# Vap-33B – CG33523, isoform A in Drosophila melanogaster

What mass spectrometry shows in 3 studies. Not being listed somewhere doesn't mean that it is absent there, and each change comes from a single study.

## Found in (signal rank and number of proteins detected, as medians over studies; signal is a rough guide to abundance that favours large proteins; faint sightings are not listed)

midgut	no. 990 of 2400 (1 study)
head	no. 1900 of 5300 (1 study)

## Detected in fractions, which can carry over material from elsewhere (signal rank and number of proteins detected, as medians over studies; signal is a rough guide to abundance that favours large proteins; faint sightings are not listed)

S2 cells, lipid droplets	no. 680 of 4100 (1 study)